Refilin-B (Rflnb) in Mus musculus

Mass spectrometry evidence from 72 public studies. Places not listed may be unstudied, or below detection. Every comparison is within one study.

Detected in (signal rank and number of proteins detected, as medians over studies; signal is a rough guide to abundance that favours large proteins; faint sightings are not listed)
- blastocyst  rank 1100 of 4400 (3 studies, 610 to 3200)
- bone marrow neutrophils  rank 1100 of 4000 (3 studies, 1000 to 1700)
- mini-oocytes  rank 1400 of 6000 (1 study)
- bEnd.3 cells  rank 1300 of 5300 (2 studies, 1100 to 1600)
- blood myeloid cells  rank 1500 of 6000 (1 study)
- Hoxb8-derived neutrophils  rank 1400 of 3900 (1 study)
- intestinal crypts  rank 1700 of 4100 (1 study)
- lung neutrophils  rank 1700 of 4000 (2 studies, 1200 to 2100)
- naive CD4+ T cells  rank 1500 of 3100 (1 study)
- synovial fluid cells  rank 1600 of 3100 (1 study)
- lineage-negative bone marrow cells  rank 1800 of 4000 (1 study)
- full-grown oocytes  rank 1900 of 4200 (1 study)
- morula  rank 1700 of 3300 (1 study)
- pancreatic cancer organoids  rank 2300 of 5100 (1 study)
- tendon  rank 2000 of 3600 (1 study)
- muscle-tendon junction  rank 1900 of 3400 (1 study)
- spleen T cells  rank 1900 of 3300 (1 study)
- embryo head  rank 3100 of 7400 (1 study)
- large intestine  rank 3000 of 7300 (1 study)
- bone marrow  rank 3200 of 7600 (2 studies, 2300 to 4000)
- visceral adipose tissue  rank 3000 of 6400 (2 studies, 2100 to 3900)
- glomerulus  rank 3000 of 6300 (1 study)
- subcutaneous adipose tissue  rank 3600 of 8700 (1 study)
- pelvis  rank 3000 of 6100 (1 study)
- brain endothelial cells  rank 3100 of 6400 (2 studies, 3000 to 3200)
- forearm bone  rank 3200 of 6400 (1 study)
- femur  rank 3200 of 6200 (1 study)
- brown adipose tissue  rank 3100 of 6000 (3 studies, 2000 to 3100)
- gastric epithelial cells  rank 2800 of 4400 (1 study)
- colon epithelium (Mus musculus with Citrobacter rodentium)  rank 3300 of 6300 (1 study)
- naive CD8+ T cells  rank 2900 of 4300 (1 study)
- lung fibroblasts  rank 3700 of 7100 (1 study)
- adipose tissue  rank 3700 of 6500 (1 study)
- colon epithelial cells  rank 3900 of 7300 (2 studies, 3600 to 4200)
- stomach  rank 4000 of 7400 (2 studies, 3300 to 4700)
- calvaria  rank 3200 of 4600 (1 study)
- ovary  rank 4200 of 7900 (1 study)
- pancreatic cancer cells  rank 4000 of 7100 (1 study)
- blood progenitor cells  rank 4300 of 8300 (1 study)
- intestinal epithelial cells  rank 4100 of 7300 (1 study)
- subcutaneous white adipose tissue  rank 4100 of 7100 (2 studies, 3700 to 4400)
- somites  rank 4400 of 7500 (1 study)
- ML-1 cells  rank 4400 of 7100 (1 study)
- CD4+ T cells  rank 4400 of 7100 (3 studies, 3300 to 5000)
- skeletal muscle  rank 4100 of 6100 (2 studies, 2600 to 5600)
- gonadal adipose tissue  rank 4200 of 6400 (1 study)
- fibroblasts  rank 4800 of 7900 (1 study)
- colon  rank 5200 of 8800 (3 studies, 5100 to 5900)
- anterior presomitic mesoderm  rank 4800 of 7500 (1 study)
- embryonic fibroblasts  rank 4600 of 6800 (7 studies, 1100 to 5500)
- MIN6 cells  rank 5600 of 8300 (1 study)
- lung  rank 6200 of 9700 (1 study)

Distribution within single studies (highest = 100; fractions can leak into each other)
- bone marrow 100, large intestine 79, stomach 65, subcutaneous white adipose tissue 56, down to lung 28

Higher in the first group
- cultured Kras-driven mouse cancer cells (PMXS vector control line); interferon gamma vs untreated: 1.6-fold (n=3)
- CD8 T cells from spleen of mice; Ant2 knockout vs wild type: quantified only in Ant2 knockout (n=5)
- EpCAM+ colonic epithelial cells sorted from distal colon of C57BL/6 mice; wild-type C. rodentium-attached cells (6 dpi) vs uninfected: 2.5-fold (n=3)
- EpCAM+ colonic epithelial cells sorted from distal colon of C57BL/6 mice; CRM12 C. rodentium-attached cells (6 dpi) vs uninfected: 2.1-fold (n=3)
- EpCAM+ colonic epithelial cells sorted from distal colon of C57BL/6 mice; C. rodentium-attached vs non-attached cells, wild-type infection at 6 dpi: 1.7-fold (n=3)
- EpCAM+ colonic epithelial cells sorted from distal colon of C57BL/6 mice; C. rodentium-attached vs non-attached cells, CRM12 infection at 6 dpi: 1.5-fold (n=3)
- duodenum of adult MCPT5Cre x ST2f/f mast cell ST2 conditional knockout mice; Hpb infection (day 14) vs naive, in mast cell ST2 cKO mice: 4.1-fold (n=4)
- neutrophils differentiated from mouse Hoxb8 cells for 4 days vs mouse Hoxb8 cell-derived progenitors, before differentiation; day 4 neutrophils vs day 0 progenitors, control cells: quantified only in d4 control (n=3)
- cultured mouse keratinocytes co-cultured with dermal fibroblasts; Foxn1 overexpression vs GFP control, both in normoxia: 2.5-fold
- quiescent primary lung fibroblasts from mice, grown to confluence in culture; 32 °C vs 37 °C, both in 350 mOsm/l medium: 1.4-fold (n=2)
- oocyte-like cells (mini-oocytes) induced in culture from mouse embryonic stem cells vs fully grown oocytes collected from ovaries of mice; 4F mini-oocytes (day 21) vs in vivo fully grown oocytes: 2.2-fold (n=3)
- pancreas of mice; cerulein-induced acute pancreatitis vs sham: 1.5-fold (n=6)
- right ventricle of mice; Pkp2 conditional knockout vs control: 1.5-fold (n=5)

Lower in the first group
- primary B cells from mouse lymph nodes; activated vs naive: quantified only in Naive (n=3)
- B cells purified from lymph nodes of adult C57BL/6 mice; anti-CD40 (40 h) vs naive: quantified only in naive (n=3)
- B cells purified from lymph nodes of adult C57BL/6 mice; anti-CD40 + IL-4 (40 h) vs naive: 1.6-fold (n=3)
- B cells purified from lymph nodes of adult C57BL/6 mice; anti-IgM (40 h) vs naive: quantified only in naive (n=3)
- B cells purified from lymph nodes of adult C57BL/6 mice; anti-IgM + anti-CD40 (40 h) vs naive: quantified only in naive (n=3); this study has 2 more such comparisons
- single pre-implantation mouse embryos; FOXO inhibitor vs none, both under mTOR inhibitor for 2 days: 1.9-fold (n=5)
- single pre-implantation mouse embryos; FOXO inhibitor vs none, both under mTOR inhibitor for 5 days: 3.8-fold (n=4)
- FACS-sorted blood progenitor cells from mice; GATA-2 -77 enhancer mutant vs wild type: 2.5-fold (n=3)
- CD8+ T cells from wild-type mice; CD3/CD28 stimulation for 48 h vs not stimulated, Foxk1 knockout: 11-fold (n=4)
- kidney of C57BL/6J mice; 4 weeks vs 1 week of age: 4.3-fold (n=10)